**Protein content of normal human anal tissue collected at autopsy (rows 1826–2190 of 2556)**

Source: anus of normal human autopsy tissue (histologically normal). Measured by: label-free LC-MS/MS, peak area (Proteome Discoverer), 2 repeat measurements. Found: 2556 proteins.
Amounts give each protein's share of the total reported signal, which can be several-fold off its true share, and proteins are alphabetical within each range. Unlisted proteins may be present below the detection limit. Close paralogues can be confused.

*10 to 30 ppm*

• ADPRH
• ANK1
• ANXA7
• ARL6IP5
• ASAH1
• ASMTL
• ATE1
• ATG3
• BACC1
• BST1
• C8G
• CAB39
• CARM1
• CBFB
• CCDC80
• CD5L
• CDKL3
• CEP135
• CISD1
• CLCA4
• CLEC16A
• CLIC2
• CLTA
• CLTB
• CNBP
• COL5A1
• COPB1
• COTL1
• CPB2
• CSE1L
• CTBP2
• CTSC
• CUL5
• CYB5R2
• CYFIP2
• DCTN3
• DCTN4
• DDAH1
• DDX6
• DFFA
• DNPH1
• DSC3
• DUT
• ECM1
• EFTUD2
• EIF2B1
• EIF2S1
• EIF4G2
• EIF4H
• ENDOU
• ENOPH1
• EXOC4
• F11R
• FAHD2A
• FAM162A
• FAM98B
• FCGRT
• FECH
• FLOT1
• FSTL1
• GFM1
• GSTT1
• GSTT2B
• GTPBP1
• GUCY1A1
• H1-10
• HDGFL2
• HGS
• HSD17B8
• IGHV4-59
• IMPA1
• IPO7
• LACTB2
• LARS1
• LETM1
• LMAN2
• LRRC47
• LSM1
• LSM6
• LY6D
• MAGOH
• MAP1S
• MARS1
• ME1
• NDUFA10
• NDUFC2
• NEK9
• NFU1
• NPLOC4
• NXN
• OSBP
• OXR1
• OXSR1
• PACSIN3
• PAIP1
• PDLIM4
• PITRM1
• PLCG2
• PLXDC2
• PPP2R2A
• PPP2R2C
• PPP2R2D
• PRMT1
• PRMT5
• PRXL2A
• PSMD6
• PSPC1
• PTK7
• PTPN23
• RANGAP1
• RBM39
• RCC2
• RENBP
• RMDN3
• RNASE4
• RPL10
• RPL26
• RPL36
• RPRD1B
• RPS10
• RPS15
• SEC24C
• SERPINB1
• SF3B2
• SFRP1
• SGCG
• SH3BP1
• SH3PXD2A
• SKP1
• SLC25A23
• SLC25A25
• SLK
• SNRPF
• SNX5
• SRCIN1
• STAB1
• STIM1
• STXBP3
• SUMO1P1
• SUSD2
• SYNE3
• TBC1D13
• TCEA1
• TM9SF2
• TMOD2
• TNPO1
• UQCRB
• XPO1

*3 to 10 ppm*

• ABCE1
• ACBD3
• ACOT9
• ACSF2
• ACSL3
• ADAR
• AFG3L2
• AGO1
• AIP
• ALDH16A1
• AMPD1
• ANP32E
• AP1G1
• AP1G2
• AP3D1
• APOBEC2
• APOL1
• APPL1
• ARL1
• ATP5F1E
• ATP5ME
• ATP6V1C1
• ATRN
• BCL2L13
• BICD2
• BTF3L4
• CASK
• CAV2
• CC2D1A
• CCDC124
• CD99
• CDK5RAP3
• CDS2
• CHN1
• CIAPIN1
• CKAP5
• CLIC5
• CLIC6
• CLIP1
• COPS2
• COPS8
• CTSS
• CUL4A
• CUL4B
• CYB5B
• DBT
• DCUN1D1
• DDI2
• DDX19A
• DDX19B
• DDX21
• DDX24
• DERA
• DLG1
• DPP7
• DPP9
• DSG3
• DTNA
• DTNB
• DYNC1LI1
• ECHDC3
• ECI2
• EFEMP2
• EIF3M
• EML3
• ENAH
• EPN1
• ERO1B
• ESRP1
• ESRP2
• EXOC2
• FARP1
• FKBP10
• FKBP7
• FLG2
• FNTA
• G3BP1
• GALK2
• GGACT
• GGT5
• GLG1
• GREM1
• GRPEL1
• GUK1
• HLA-F
• HMGB3
• HMGN2
• HSPB2
• IDH3B
• IGFBP7
• IGHV6-1
• IGKV1-27
• ILKAP
• IMPDH2
• INPP1
• ITGA1
• ITGA3
• ITGB4
• ITIH5
• KCNN3
• KDSR
• L3HYPDH
• LAMA4
• LAMA5
• LMAN1
• LNPK
• LRRC40
• MACROH2A2
• MAP3K20
• MBNL1
• MCMBP
• MFGE8
• MSRA
• MSRB3
• MTA1
• MTA2
• MTA3
• NARS1
• NDRG4
• NDUFA8
• NDUFS5
• NIT1
• NLRP12
• NUDT11
• NUDT4
• OSBPL9
• PAFAH1B3
• PAK2
• PALMD
• PARVB
• PCCA
• PCCB
• PDE12
• PDHX
• PDS5A
• PDS5B
• PFAS
• PGM3
• PLPP3
• PML
• PON2
• PPID
• PPP1R2
• PPT1
• PRKACB
• PRKG1
• PRPSAP1
• PSMD7
• PTN
• PTPRA
• QNG1
• QPCT
• RAI14
• RAP1GDS1
• RBPMS
• RDH11
• RPS28
• RUFY1
• SAMD4B
• SELENOM
• SH3GLB1
• SHMT2
• SIAE
• SMAD3
• SMAD5
• SMARCC1
• SMARCC2
• SMYD5
• SNRPA
• SNRPA1
• SNRPB
• SNRPB2
• SNTB2
• SP100
• SPCS2
• SPTBN2
• SRM
• SRSF11
• SSRP1
• STAM
• STAM2
• STAT1
• STAT6
• STING1
• STT3A
• STT3B
• STUB1
• STX8
• SUPT16H
• SVIL
• TACO1
• TANGO2
• TASOR2
• TBC1D10B
• TES
• TFAM
• TFG
• THUMPD1
• THYN1
• TIMM13
• TIMM9
• TMED7
• TMX3
• TNPO2
• TNS2
• TOP2B
• TPR
• TRA2B
• TRIM29
• TRIOBP
• UBA5
• UCHL5
• UFC1
• UQCC1
• USP7
• VPS45
• ZNF518B